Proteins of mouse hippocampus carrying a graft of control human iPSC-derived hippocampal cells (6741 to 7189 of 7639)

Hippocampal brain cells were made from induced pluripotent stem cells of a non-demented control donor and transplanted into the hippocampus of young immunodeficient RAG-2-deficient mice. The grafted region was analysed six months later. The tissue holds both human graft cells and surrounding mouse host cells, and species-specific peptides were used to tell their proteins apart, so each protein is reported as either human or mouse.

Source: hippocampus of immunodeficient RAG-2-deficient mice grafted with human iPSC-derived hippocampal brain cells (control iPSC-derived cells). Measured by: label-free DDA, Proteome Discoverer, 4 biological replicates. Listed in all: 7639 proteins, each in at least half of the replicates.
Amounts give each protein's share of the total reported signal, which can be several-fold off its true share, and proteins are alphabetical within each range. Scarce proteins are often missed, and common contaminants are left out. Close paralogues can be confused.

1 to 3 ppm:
Apoptotic chromatin condensation inducer in the nucleus (Acin1) from Mus musculus; Complement component C8 alpha chain (C8a) from Mus musculus; Calcium/calmodulin-dependent protein kinase II inhibitor 1 (CAMK2N1) from Homo sapiens; Caspase recruitment domain-containing protein 19 (CARD19) from Homo sapiens; Metal transporter CNNM1 (Cnnm1) from Mus musculus; Protein canopy homolog 4 (CNPY4) from Homo sapiens; COMM domain-containing protein 3 (Commd3) from Mus musculus; Oxygen-dependent coproporphyrinogen-III oxidase, mitochondrial (Cpox) from Mus musculus.
Cullin-5 (Cul5) from Mus musculus; Cytoglobin (Cygb) from Mus musculus; Diacylglycerol kinase theta (Dgkq) from Mus musculus; Dehydrogenase/reductase SDR family member 1 (DHRS1) from Homo sapiens; Dymeclin (DYM) from Homo sapiens; Embigin (Emb) from Mus musculus; Ephrin type-A receptor 3 (EPHA3) from Homo sapiens; Actin-associated protein FAM107A (FAM107A) from Homo sapiens.
L-fucose kinase (Fcsk) from Mus musculus; Glutathione hydrolase 7 (Ggt7) from Mus musculus; Histamine N-methyltransferase (Hnmt) from Mus musculus; Homer protein homolog 3 (HOMER3) from Homo sapiens; Histone PARylation factor 1 (HPF1) from Homo sapiens; Calsenilin (Kcnip3) from Mus musculus; Kinase non-catalytic C-lobe domain-containing protein 1 (KNDC1) from Homo sapiens; Protein lin-7 homolog B (Lin7b) from Mus musculus.
Leucine zipper transcription factor-like protein 1 (Lztfl1) from Mus musculus; Malonyl-CoA decarboxylase, mitochondrial (Mlycd) from Mus musculus; MORN repeat-containing protein 4 (MORN4) from Homo sapiens; Methionine synthase (MTR) from Homo sapiens; Cytoplasmic protein NCK2 (Nck2) from Mus musculus; Protein OSCP1 (OSCP1) from Homo sapiens; Mitochondrial import inner membrane translocase subunit TIM16 (Pam16) from Mus musculus; Probable proline--tRNA ligase, mitochondrial (PARS2) from Homo sapiens.
Poly(rC)-binding protein 4 (Pcbp4) from Mus musculus; Phosphoenolpyruvate carboxykinase [GTP], mitochondrial (PCK2) from Homo sapiens; Prefoldin subunit 2 (Pfdn2) from Mus musculus; PiggyBac transposable element-derived protein 5 (PGBD5) from Homo sapiens; Phosphorylase b kinase regulatory subunit alpha, skeletal muscle isoform (PHKA1) from Homo sapiens; Guanine nucleotide-exchange factor SEC12 (Preb) from Mus musculus; Phosphatidylinositol 3,4,5-trisphosphate-dependent Rac exchanger 1 protein (Prex1) from Mus musculus; Tyrosine-protein phosphatase non-receptor type 9 (Ptpn9) from Mus musculus.
mRNA export factor (Rae1) from Mus musculus; Retinoblastoma-binding protein 5 (Rbbp5) from Mus musculus; Store-operated calcium entry-associated regulatory factor (SARAF) from Homo sapiens; Protein adenylyltransferase SelO, mitochondrial (SELENOO) from Homo sapiens; Septin-10 (Septin10) from Mus musculus; Histone-lysine N-methyltransferase SETMAR (SETMAR) from Homo sapiens; Small glutamine-rich tetratricopeptide repeat-containing protein beta (Sgtb) from Mus musculus; Endophilin-A3 (Sh3gl3) from Mus musculus.
Sorting nexin-2 (SNX2) from Homo sapiens; Vinexin (SORBS3) from Homo sapiens; Spectrin beta chain, erythrocytic (SPTB) from Homo sapiens; Signal recognition particle receptor subunit beta (Srprb) from Mus musculus; Serine/threonine-protein kinase 32C (Stk32c) from Mus musculus; Transcription initiation factor TFIID subunit 7 (TAF7) from Homo sapiens; Triokinase/FMN cyclase (Tkfc) from Mus musculus; Transmembrane protein 132B (TMEM132B) from Homo sapiens.
Protein disulfide-isomerase TMX3 (Tmx3) from Mus musculus; TRAF-type zinc finger domain-containing protein 1 (TRAFD1) from Homo sapiens; Protein unc-45 homolog A (UNC45A) from Homo sapiens; Zinc finger protein 22 (ZNF22) from Homo sapiens.

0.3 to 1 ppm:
Alanyl-tRNA editing protein Aarsd1 (Aarsd1) from Mus musculus; Iron-sulfur clusters transporter ABCB7, mitochondrial (Abcb7) from Mus musculus; ATP-binding cassette sub-family D member 2 (Abcd2) from Mus musculus; ATP-binding cassette sub-family F member 1 (Abcf1) from Mus musculus; Palmitoyl-protein thioesterase ABHD10, mitochondrial (Abhd10) from Mus musculus; Tyrosine-protein kinase ABL2 (Abl2) from Mus musculus; Aggrecan core protein (ACAN) from Homo sapiens; Arf-GAP with coiled-coil, ANK repeat and PH domain-containing protein 3 (ACAP3) from Homo sapiens; Golgi resident protein GCP60 (Acbd3) from Mus musculus; Angiotensin-converting enzyme (Ace) from Mus musculus; Long-chain-fatty-acid--CoA ligase 5 (Acsl5) from Mus musculus; Adenylate cyclase type 5 (ADCY5) from Homo sapiens; ADP-dependent glucokinase (ADPGK) from Homo sapiens; Apoptosis-inducing factor 3 (Aifm3) from Mus musculus; Aminoacyl tRNA synthase complex-interacting multifunctional protein 2 (Aimp2) from Mus musculus; A-kinase anchor protein 10, mitochondrial (Akap10) from Mus musculus; Aminopeptidase N (ANPEP) from Homo sapiens; Amyloid-beta A4 precursor protein-binding family A member 1 (Apba1) from Mus musculus; Brefeldin A-inhibited guanine nucleotide-exchange protein 3 (Arfgef3) from Mus musculus; Rho GTPase-activating protein 17 (ARHGAP17) from Homo sapiens.
Rho GTPase-activating protein 25 (ARHGAP25) from Homo sapiens; Rho guanine nucleotide exchange factor 17 (Arhgef17) from Mus musculus; Rho guanine nucleotide exchange factor 18 (ARHGEF18) from Homo sapiens; Rho guanine nucleotide exchange factor 4 (Arhgef4) from Mus musculus; Rho guanine nucleotide exchange factor 6 (Arhgef6) from Mus musculus; Protein ARK2N (ARK2N) from Homo sapiens; ADP-ribosylation factor-like protein 5A (ARL5A) from Homo sapiens; Arf-GAP with SH3 domain, ANK repeat and PH domain-containing protein 1 (Asap1) from Mus musculus; Arf-GAP with SH3 domain, ANK repeat and PH domain-containing protein 2 (Asap2) from Mus musculus; Asporin (ASPN) from Homo sapiens; Astrotactin-2 (Astn2) from Mus musculus; Arginyl-tRNA--protein transferase 1 (Ate1) from Mus musculus; Autophagy-related protein 16-1 (ATG16L1) from Homo sapiens; Atlastin-3 (Atl3) from Mus musculus; Attractin (Atrn) from Mus musculus; Ataxin-2-like protein (Atxn2l) from Mus musculus; BAG family molecular chaperone regulator 5 (Bag5) from Mus musculus; BBSome complex member BBS2 (BBS2) from Homo sapiens; Basal cell adhesion molecule (BCAM) from Homo sapiens; BCAS3 microtubule associated cell migration factor (BCAS3) from Homo sapiens.
2-oxoisovalerate dehydrogenase subunit alpha, mitochondrial (Bckdha) from Mus musculus; B-cell lymphoma/leukemia 10 (BCL10) from Homo sapiens; Bcl-2-associated transcription factor 1 (Bclaf1) from Mus musculus; Breakpoint cluster region protein (Bcr) from Mus musculus; BMP/retinoic acid-inducible neural-specific protein 3 (Brinp3) from Mus musculus; C2 calcium-dependent domain-containing protein 4C (C2cd4c) from Mus musculus; Complement C5 (C5) from Mus musculus; Calcium/calmodulin-dependent protein kinase type IV (Camk4) from Mus musculus; Calmodulin-regulated spectrin-associated protein 3 (Camsap3) from Mus musculus; Calpain-1 catalytic subunit (Capn1) from Mus musculus; Calcyphosin (CAPS) from Homo sapiens; Cytosolic arginine sensor for mTORC1 subunit 1 (CASTOR1) from Homo sapiens; Carbonyl reductase [NADPH] 2 (Cbr2) from Mus musculus; Coiled-coil and C2 domain-containing protein 1A (Cc2d1a) from Mus musculus; Cell cycle and apoptosis regulator protein 2 (Ccar2) from Mus musculus; Coiled-coil domain-containing protein 136 (CCDC136) from Homo sapiens; Mitochondrial potassium channel (Ccdc51) from Mus musculus; Coiled-coil domain-containing protein 93 (Ccdc93) from Mus musculus; Centriolar coiled-coil protein of 110 kDa (CCP110) from Homo sapiens; Copper chaperone for superoxide dismutase (Ccs) from Mus musculus.
Vacuolar fusion protein CCZ1 homolog (Ccz1) from Mus musculus; ADP-ribosyl cyclase/cyclic ADP-ribose hydrolase 1 (Cd38) from Mus musculus; Cdc42 effector protein 1 (CDC42EP1) from Homo sapiens; Parafibromin (Cdc73) from Mus musculus; Protein CDV3 (Cdv3) from Mus musculus; Cilia- and flagella-associated protein 54 (Cfap54) from Mus musculus; CGG triplet repeat-binding protein 1 (CGGBP1) from Homo sapiens; Beta-chimaerin (CHN2) from Homo sapiens; Lipid scramblase CLPTM1L (CLPTM1L) from Homo sapiens; UMP-CMP kinase 2, mitochondrial (CMPK2) from Homo sapiens; CCR4-NOT transcription complex subunit 9 (Cnot9) from Mus musculus; Contactin-5 (CNTN5) from Homo sapiens; Conserved oligomeric Golgi complex subunit 4 (COG4) from Homo sapiens; Conserved oligomeric Golgi complex subunit 6 (COG6) from Homo sapiens; Collagen alpha-1(XV) chain (Col15a1) from Mus musculus; Collagen alpha-1(XVIII) chain (Col18a1) from Mus musculus; COMM domain-containing protein 1 (COMMD1) from Homo sapiens; COMM domain-containing protein 7 (Commd7) from Mus musculus; Catechol O-methyltransferase (Comt) from Mus musculus; COP9 signalosome complex subunit 6 (Cops6) from Mus musculus.
Ubiquinone biosynthesis monooxygenase COQ6, mitochondrial (Coq6) from Mus musculus; Coronin-2A (Coro2a) from Mus musculus; Heme A synthase COX15 (Cox15) from Mus musculus; Cytochrome c oxidase subunit 7A2-like, mitochondrial (Cox7a2l) from Mus musculus; Cleavage and polyadenylation specificity factor subunit 1 (CPSF1) from Homo sapiens; Macrophage colony-stimulating factor 1 receptor (Csf1r) from Mus musculus; Casein kinase I isoform gamma-1 (CSNK1G1) from Homo sapiens; Casein kinase I isoform gamma-3 (Csnk1g3) from Mus musculus; Casein kinase II subunit alpha' (Csnk2a2) from Mus musculus; Chondroitin sulfate proteoglycan 4 (CSPG4) from Homo sapiens; DDB1- and CUL4-associated factor 8 (DCAF8) from Homo sapiens; Dephospho-CoA kinase domain-containing protein (Dcakd) from Mus musculus; Decorin (Dcn) from Mus musculus; Dynactin subunit 4 (Dctn4) from Mus musculus; DCN1-like protein 1 (Dcun1d1) from Mus musculus; Phospholipase DDHD1 (Ddhd1) from Mus musculus; Diacylglycerol kinase beta (DGKB) from Homo sapiens; Disco-interacting protein 2 homolog A (Dip2a) from Mus musculus; DIS3-like exonuclease 2 (Dis3l2) from Mus musculus; Disks large homolog 5 (DLG5) from Homo sapiens.
DnaJ homolog subfamily C member 2 (DNAJC2) from Homo sapiens; Double C2-like domain-containing protein beta (DOC2B) from Homo sapiens; Protein DPCD (DPCD) from Homo sapiens; Dual specificity tyrosine-phosphorylation-regulated kinase 1B (DYRK1B) from Homo sapiens; Probable rRNA-processing protein EBP2 (EBNA1BP2) from Homo sapiens; Endonuclease/exonuclease/phosphatase family domain-containing protein 1 (EEPD1) from Homo sapiens; Epidermal growth factor receptor (Egfr) from Mus musculus; EH domain-containing protein 2 (Ehd2) from Mus musculus; EH domain-containing protein 4 (Ehd4) from Mus musculus; Eukaryotic translation initiation factor 3 subunit A (Eif3a) from Mus musculus; Eukaryotic translation initiation factor 6 (Eif6) from Mus musculus; Elongator complex protein 6 (ELP6) from Homo sapiens; Ectonucleoside triphosphate diphosphohydrolase 2 (ENTPD2) from Homo sapiens; Epithelial cell adhesion molecule (EPCAM) from Homo sapiens; Epiplakin (EPPK1) from Homo sapiens; Endoplasmic reticulum metallopeptidase 1 (Ermp1) from Mus musculus; Extended synaptotagmin-1 (Esyt1) from Mus musculus; Exocyst complex component 3 (Exoc3) from Mus musculus; Exocyst complex component 5 (Exoc5) from Mus musculus; Exosome complex exonuclease RRP42 (Exosc7) from Mus musculus.
FAS-associated factor 2 (Faf2) from Mus musculus; Protein FAM131B (Fam131b) from Mus musculus; Protein FAM234B (Fam234b) from Mus musculus; Protein FAM91A1 (FAM91A1) from Homo sapiens; Tumor necrosis factor receptor superfamily member 6 (FAS) from Homo sapiens; Protocadherin Fat 3 (FAT3) from Homo sapiens; Protocadherin Fat 4 (FAT4) from Homo sapiens; F-box only protein 3 (FBXO3) from Homo sapiens; F-box only protein 42 (FBXO42) from Homo sapiens; F-BAR and double SH3 domains protein 2 (FCHSD2) from Homo sapiens; Squalene synthase (FDFT1) from Homo sapiens; Tyrosine-protein kinase Fes/Fps (Fes) from Mus musculus; FAD synthase (FLAD1) from Homo sapiens; Filamin-B (FLNB) from Homo sapiens; Filamin-C (Flnc) from Mus musculus; Forkhead box protein G1 (FOXG1) from Homo sapiens; FERM and PDZ domain-containing protein 4 (Frmpd4) from Mus musculus; FSD1-like protein (Fsd1l) from Mus musculus; RNA-binding protein FXR2 (Fxr2) from Mus musculus; Gamma-aminobutyric acid receptor subunit beta-1 (Gabrb1) from Mus musculus.
1,4-alpha-glucan-branching enzyme (Gbe1) from Mus musculus; Ganglioside-induced differentiation-associated protein 1 (Gdap1) from Mus musculus; GDNF family receptor alpha-1 (GFRA1) from Homo sapiens; ADP-ribosylation factor-binding protein GGA1 (Gga1) from Mus musculus; Golgi apparatus protein 1 (Glg1) from Mus musculus; Glycine receptor subunit alpha-2 (GLRA2) from Homo sapiens; Glutaredoxin-3 (Glrx3) from Mus musculus; Glutaredoxin-related protein 5, mitochondrial (Glrx5) from Mus musculus; Glutamate dehydrogenase 2, mitochondrial (GLUD2) from Homo sapiens; Guanine nucleotide-binding protein subunit beta-4 (Gnb4) from Mus musculus; Guanine nucleotide-binding protein G(I)/G(S)/G(O) subunit gamma-7 (Gng7) from Mus musculus; Glypican-5 (Gpc5) from Mus musculus; Glypican-6 (GPC6) from Homo sapiens; Alanine aminotransferase 1 (Gpt) from Mus musculus; GrpE protein homolog 1, mitochondrial (Grpel1) from Mus musculus; General transcription factor 3C polypeptide 5 (GTF3C5) from Homo sapiens; Intracellular hyaluronan-binding protein 4 (Habp4) from Mus musculus; E3 ubiquitin-protein ligase HERC2 (HERC2) from Homo sapiens; High mobility group protein 20A (HMG20A) from Homo sapiens; Hydroxymethylglutaryl-CoA synthase, mitochondrial (Hmgcs2) from Mus musculus.
Homer protein homolog 2 (Homer2) from Mus musculus; Hydroxysteroid dehydrogenase-like protein 2 (Hsdl2) from Mus musculus; 5-hydroxytryptamine receptor 1A (HTR1A) from Homo sapiens; Huntingtin-interacting protein K (Hypk) from Mus musculus; Isoamyl acetate-hydrolyzing esterase 1 homolog (Iah1) from Mus musculus; Iron-sulfur cluster assembly factor IBA57, mitochondrial (Iba57) from Mus musculus; Cation-independent mannose-6-phosphate receptor (Igf2r) from Mus musculus; Insulin-like growth factor-binding protein 2 (IGFBP2) from Homo sapiens; Insulin-like growth factor-binding protein 2 (Igfbp2) from Mus musculus; Immunoglobulin heavy constant alpha 1 (IGHA1) from Homo sapiens; Interleukin-1 receptor accessory protein (Il1rap) from Mus musculus; Inosine-5'-monophosphate dehydrogenase 2 (Impdh2) from Mus musculus; Inositol polyphosphate-5-phosphatase A (Inpp5a) from Mus musculus; T-cell immunomodulatory protein (Itfg1) from Mus musculus; Integrin beta-5 (ITGB5) from Homo sapiens; Inositol 1,4,5-trisphosphate-gated calcium channel ITPR1 (Itpr1) from Mus musculus; Inositol 1,4,5-trisphosphate-gated calcium channel ITPR2 (Itpr2) from Mus musculus; Jupiter microtubule associated homolog 1 (Jpt1) from Mus musculus; Kazrin (KAZN) from Homo sapiens; Kelch repeat and BTB domain-containing protein 2 (KBTBD2) from Homo sapiens.
A-type voltage-gated potassium channel KCND2 (KCND2) from Homo sapiens; Calsenilin (KCNIP3) from Homo sapiens; KH domain-containing, RNA-binding, signal transduction-associated protein 2 (KHDRBS2) from Homo sapiens; Mast/stem cell growth factor receptor Kit (Kit) from Mus musculus; Kelch-like protein 42 (KLHL42) from Homo sapiens; Importin subunit alpha-5 (Kpna1) from Mus musculus; Keratin, type I cytoskeletal 18 (Krt18) from Mus musculus; L-2-hydroxyglutarate dehydrogenase, mitochondrial (L2hgdh) from Mus musculus; La-related protein 7 (LARP7) from Homo sapiens; Galectin-related protein (Lgalsl) from Mus musculus; LIM and calponin homology domains-containing protein 1 (Limch1) from Mus musculus; Leucine-rich repeat and immunoglobulin-like domain-containing nogo receptor-interacting protein 2 (LINGO2) from Homo sapiens; Protein LRATD2 (LRATD2) from Homo sapiens; Volume-regulated anion channel subunit LRRC8C (Lrrc8c) from Mus musculus; E3 ubiquitin-protein ligase LRSAM1 (Lrsam1) from Mus musculus; Protein LSM14 homolog A (Lsm14a) from Mus musculus; Ly6/PLAUR domain-containing protein 1 (LYPD1) from Homo sapiens; Lysozyme C-2 (Lyz2) from Mus musculus; Membrane-associated guanylate kinase, WW and PDZ domain-containing protein 3 (MAGI3) from Homo sapiens; Dual specificity mitogen-activated protein kinase kinase 6 (Map2k6) from Mus musculus.
MAP/microtubule affinity-regulating kinase 3 (Mark3) from Mus musculus; Microtubule-associated serine/threonine-protein kinase 3 (Mast3) from Mus musculus; Megakaryocyte-associated tyrosine-protein kinase (Matk) from Mus musculus; Nucleotidyltransferase MB21D2 (Mb21d2) from Mus musculus; Malonyl-CoA-acyl carrier protein transacylase, mitochondrial (Mcat) from Mus musculus; Calcium uptake protein 2, mitochondrial (MICU2) from Homo sapiens; Mitochondrial dynamics protein MIEF1 (MIEF1) from Homo sapiens; GATOR2 complex protein MIOS (Mios) from Mus musculus; Target of rapamycin complex subunit LST8 (Mlst8) from Mus musculus; Corrinoid adenosyltransferase MMAB (Mmab) from Mus musculus; Adenylyltransferase and sulfurtransferase MOCS3 (MOCS3) from Homo sapiens; Double-strand break repair protein MRE11 (MRE11) from Homo sapiens; Methylthioribose-1-phosphate isomerase (Mri1) from Mus musculus; Large ribosomal subunit protein bL12m (Mrpl12) from Mus musculus; Small ribosomal subunit protein mS23 (Mrps23) from Mus musculus; Myocardin-related transcription factor B (Mrtfb) from Mus musculus; Serine/threonine-protein kinase mTOR (Mtor) from Mus musculus; Exosome RNA helicase MTR4 (MTREX) from Homo sapiens; Protein MTSS 2 (Mtss2) from Mus musculus; Microtubule-associated tumor suppressor candidate 2 homolog (Mtus2) from Mus musculus.
Multivesicular body subunit 12A (MVB12A) from Homo sapiens; MYG1 exonuclease (Myg1) from Mus musculus; Myosin-7B (MYH7B) from Homo sapiens; Nicotinate phosphoribosyltransferase (Naprt) from Mus musculus; Neuron navigator 3 (NAV3) from Homo sapiens; NADH dehydrogenase [ubiquinone] 1 alpha subcomplex assembly factor 3 (Ndufaf3) from Mus musculus; Protein NipSnap homolog 3B (Nipsnap3b) from Mus musculus; Neuroligin 4-like (Nlgn4l) from Mus musculus; Putative nucleoside diphosphate kinase (NME2P1) from Homo sapiens; Nucleolar protein 56 (Nop56) from Mus musculus; Neurexin-1 (Nrxn1) from Mus musculus; Neurexin-2 (Nrxn2) from Mus musculus; 5'(3')-deoxyribonucleotidase, cytosolic type (NT5C) from Homo sapiens; NT-3 growth factor receptor (Ntrk3) from Mus musculus; Nuclear pore complex protein Nup107 (Nup107) from Mus musculus; Nuclear pore complex protein Nup160 (NUP160) from Homo sapiens; UDP-N-acetylglucosamine--peptide N-acetylglucosaminyltransferase 110 kDa subunit (Ogt) from Mus musculus; ORM1-like protein 3 (ORMDL3) from Homo sapiens; Oxysterol-binding protein-related protein 2 (OSBPL2) from Homo sapiens; Oxysterol-binding protein-related protein 6 (OSBPL6) from Homo sapiens.
Prolyl 3-hydroxylase 1 (P3H1) from Homo sapiens; Prolyl 4-hydroxylase subunit alpha-1 (P4HA1) from Homo sapiens; RNA polymerase II-associated factor 1 homolog (Paf1) from Mus musculus; Pantothenate kinase 1 (PANK1) from Homo sapiens; Pre-B-cell leukemia transcription factor 1 (Pbx1) from Mus musculus; Protocadherin-8 (Pcdh8) from Mus musculus; Pericentriolar material 1 protein (Pcm1) from Mus musculus; 28 kDa heat- and acid-stable phosphoprotein (Pdap1) from Mus musculus; Dual specificity calcium/calmodulin-dependent 3',5'-cyclic nucleotide phosphodiesterase 1C (Pde1c) from Mus musculus; [Pyruvate dehydrogenase (acetyl-transferring)] kinase isozyme 1, mitochondrial (PDK1) from Homo sapiens; 3-phosphoinositide-dependent protein kinase 1 (Pdpk1) from Mus musculus; CDP-diacylglycerol--glycerol-3-phosphate 3-phosphatidyltransferase, mitochondrial (PGS1) from Homo sapiens; 1-phosphatidylinositol 3-phosphate 5-kinase (Pikfyve) from Mus musculus; Phosphatidylserine decarboxylase proenzyme, mitochondrial (PISD) from Homo sapiens; cAMP-dependent protein kinase inhibitor alpha (PKIA) from Homo sapiens; Putative phospholipase B-like 2 (Plbd2) from Mus musculus; 1-phosphatidylinositol 4,5-bisphosphate phosphodiesterase beta-3 (PLCB3) from Homo sapiens; Plastin-1 (PLS1) from Homo sapiens; Mitochondrial-processing peptidase subunit beta (Pmpcb) from Mus musculus; Protein O-glucosyltransferase 3 (POGLUT3) from Homo sapiens.
DNA-directed RNA polymerases I and III subunit RPAC1 (POLR1C) from Homo sapiens; Serine/threonine-protein phosphatase with EF-hands 2 (Ppef2) from Mus musculus; Liprin-alpha-2 (Ppfia2) from Mus musculus; Liprin-beta-1 (PPFIBP1) from Homo sapiens; Inositol hexakisphosphate and diphosphoinositol-pentakisphosphate kinase 1 (Ppip5k1) from Mus musculus; Protein phosphatase 1F (PPM1F) from Homo sapiens; E3 ubiquitin-protein ligase PPP1R11 (Ppp1r11) from Mus musculus; Protein phosphatase 1 regulatory subunit 3D (PPP1R3D) from Homo sapiens; cAMP-dependent protein kinase type I-alpha regulatory subunit (Prkar1a) from Mus musculus; Protein arginine N-methyltransferase 5 (Prmt5) from Mus musculus; Protein arginine N-methyltransferase 8 (PRMT8) from Homo sapiens; Protein PRRC2C (Prrc2c) from Mus musculus; Prosaposin (Psap) from Mus musculus; Proteasome subunit alpha type-6 (Psma6) from Mus musculus; 26S proteasome regulatory subunit 7 (Psmc2) from Mus musculus; Proteasome activator complex subunit 1 (Psme1) from Mus musculus; Proteasome activator complex subunit 4 (PSME4) from Homo sapiens; Polypyrimidine tract-binding protein 3 (PTBP3) from Homo sapiens; Phosphatidylserine synthase 1 (PTDSS1) from Homo sapiens; Prostaglandin-H2 D-isomerase (PTGDS) from Homo sapiens.
Tyrosine-protein phosphatase non-receptor type 2 (Ptpn2) from Mus musculus; Peptidyl-tRNA hydrolase 2, mitochondrial (PTRH2) from Homo sapiens; Pyrroline-5-carboxylate reductase 2 (PYCR2) from Homo sapiens; Nicotinate-nucleotide pyrophosphorylase [carboxylating] (QPRT) from Homo sapiens; Sulfhydryl oxidase 1 (Qsox1) from Mus musculus; DNA repair protein RAD50 (RAD50) from Homo sapiens; RNA-binding protein Raly (Raly) from Mus musculus; RNA-binding Raly-like protein (Ralyl) from Mus musculus; RNA-binding protein 12B (RBM12B) from Homo sapiens; Reticulocalbin-2 (Rcn2) from Mus musculus; N-acylglucosamine 2-epimerase (RENBP) from Homo sapiens; RalBP1-associated Eps domain-containing protein 1 (Reps1) from Mus musculus; Oligoribonuclease, mitochondrial (Rexo2) from Mus musculus; Regulator of G-protein signaling 14 (RGS14) from Homo sapiens; Chaperone Ric-8A (Ric8a) from Mus musculus; E3 ubiquitin-protein ligase RNF126 (Rnf126) from Mus musculus; E3 ubiquitin-protein ligase BRE1A (RNF20) from Homo sapiens; RING finger protein 214 (Rnf214) from Mus musculus; Protein XRP2 (Rp2) from Mus musculus; Small ribosomal subunit protein uS3 (Rps3) from Mus musculus.
Ribosomal protein S6 kinase beta-1 (Rps6kb1) from Mus musculus; Ras-related GTP-binding protein C (Rragc) from Mus musculus; RRP12-like protein (RRP12) from Homo sapiens; Retrotransposon-like protein 1 (RTL1) from Homo sapiens; Protein S100-A9 (S100A9) from Homo sapiens; Sphingosine 1-phosphate receptor 1 (S1PR1) from Homo sapiens; NAD(+) hydrolase SARM1 (Sarm1) from Mus musculus; Splicing factor, arginine/serine-rich 19 (SCAF1) from Homo sapiens; SCY1-like protein 2 (Scyl2) from Mus musculus; Syndecan-4 (Sdc4) from Mus musculus; Heparin cofactor 2 (SERPIND1) from Homo sapiens; Plasma protease C1 inhibitor (Serping1) from Mus musculus; SH2B adapter protein 1 (Sh2b1) from Mus musculus; SH2 domain-containing protein 5 (SH2D5) from Homo sapiens; Protein shisa-9 (SHISA9) from Homo sapiens; Paired amphipathic helix protein Sin3a (SIN3A) from Homo sapiens; Sodium-dependent phosphate transporter 1 (Slc20a1) from Mus musculus; Sodium-dependent phosphate transporter 2 (SLC20A2) from Homo sapiens; Mitochondrial dicarboxylate carrier (Slc25a10) from Mus musculus; Long-chain fatty acid transport protein 4 (Slc27a4) from Mus musculus.
Proton-coupled zinc antiporter SLC30A9, mitochondrial (Slc30a9) from Mus musculus; Sodium-driven chloride bicarbonate exchanger (Slc4a10) from Mus musculus; Anion exchange protein 3 (SLC4A3) from Homo sapiens; Sodium- and chloride-dependent glycine transporter 1 (Slc6a9) from Mus musculus; SLIT and NTRK-like protein 4 (Slitrk4) from Mus musculus; SWI/SNF-related matrix-associated actin-dependent regulator of chromatin subfamily D member 1 (Smarcd1) from Mus musculus; Sorting nexin-16 (Snx16) from Mus musculus; Sorting nexin-27 (Snx27) from Mus musculus; Sorting nexin-30 (Snx30) from Mus musculus; C-Jun-amino-terminal kinase-interacting protein 4 (Spag9) from Mus musculus; Spartin (Spart) from Mus musculus; Protein spire homolog 1 (Spire1) from Mus musculus; SPRY domain-containing protein 3 (SPRYD3) from Homo sapiens; Sulfide:quinone oxidoreductase, mitochondrial (SQOR) from Homo sapiens; SLIT-ROBO Rho GTPase-activating protein 3 (Srgap3) from Mus musculus; SH3 and cysteine-rich domain-containing protein (Stac) from Mus musculus; Stromal interaction molecule 2 (STIM2) from Homo sapiens; Striatin-interacting protein 1 (Strip1) from Mus musculus; Dolichyl-diphosphooligosaccharide--protein glycosyltransferase subunit STT3B (Stt3b) from Mus musculus; SUN domain-containing protein 2 (SUN2) from Homo sapiens.
Sulfite oxidase, mitochondrial (Suox) from Mus musculus; Ras/Rap GTPase-activating protein SynGAP (SYNGAP1) from Homo sapiens; Synemin (SYNM) from Homo sapiens; Synaptotagmin-5 (Syt5) from Mus musculus; Synaptotagmin-6 (Syt6) from Mus musculus; Chemokine-like protein TAFA-2 (Tafa2) from Mus musculus; Protein TAMALIN (TAMALIN) from Homo sapiens; Serine/threonine-protein kinase TAO3 (TAOK3) from Homo sapiens; Antigen peptide transporter 1 (TAP1) from Homo sapiens; Threonine--tRNA ligase 1, cytoplasmic (Tars1) from Mus musculus; TBC1 domain family member 5 (TBC1D5) from Homo sapiens; TBC1 domain family member 9 (TBC1D9) from Homo sapiens; Tubulin-specific chaperone D (Tbcd) from Mus musculus; TRPM8 channel-associated factor 1 (Tcaf1) from Mus musculus; Calcineurin B homologous protein 3 (Tesc) from Mus musculus; Transmembrane emp24 domain-containing protein 1 (TMED1) from Homo sapiens; Transportin-2 (Tnpo2) from Mus musculus; Mitochondrial import receptor subunit TOM22 homolog (TOMM22) from Homo sapiens; Tumor protein D53 (Tpd52l1) from Mus musculus; TNF receptor-associated factor 3 (TRAF3) from Homo sapiens.
Trafficking protein particle complex subunit 9 (Trappc9) from Mus musculus; Activating signal cointegrator 1 (TRIP4) from Homo sapiens; tRNA (guanine(37)-N(1))-methyltransferase (TRMT5) from Homo sapiens; Tuberin (Tsc2) from Mus musculus; Tetratricopeptide repeat protein 39C (Ttc39c) from Mus musculus; Tetratricopeptide repeat protein 9C (Ttc9c) from Mus musculus; Ubiquitin-associated protein 2-like (Ubap2l) from Mus musculus; Ubiquitin-conjugating enzyme E2 E3 (Ube2e3) from Mus musculus; Ubiquitin-protein ligase E3A (Ube3a) from Mus musculus; Ubiquitin-protein ligase E3C (UBE3C) from Homo sapiens; UBX domain-containing protein 1 (Ubxn1) from Mus musculus; Netrin receptor UNC5C (UNC5C) from Homo sapiens; Uroporphyrinogen-III synthase (Uros) from Mus musculus; Ubiquitin carboxyl-terminal hydrolase 8 (USP8) from Homo sapiens; Protein VAC14 homolog (Vac14) from Mus musculus; VPS35 endosomal protein-sorting factor-like (Vps35l) from Mus musculus; Vacuolar protein sorting-associated protein 37B (VPS37B) from Homo sapiens; WD repeat and FYVE domain-containing protein 3 (Wdfy3) from Mus musculus; WD repeat-containing protein 11 (WDR11) from Homo sapiens; WD repeat-containing protein 44 (Wdr44) from Mus musculus.
tRNA (34-2'-O)-methyltransferase regulator WDR6 (WDR6) from Homo sapiens; WAS/WASL-interacting protein family member 2 (Wipf2) from Mus musculus; WD repeat and SOCS box-containing protein 2 (WSB2) from Homo sapiens; Pre-mRNA-splicing regulator WTAP (WTAP) from Homo sapiens; XK-related protein 7 (XKR7) from Homo sapiens; Exportin-5 (XPO5) from Homo sapiens; Exportin-7 (Xpo7) from Mus musculus; Zinc finger CCCH domain-containing protein 7B (ZC3H7B) from Homo sapiens; AN1-type zinc finger protein 2B (Zfand2b) from Mus musculus.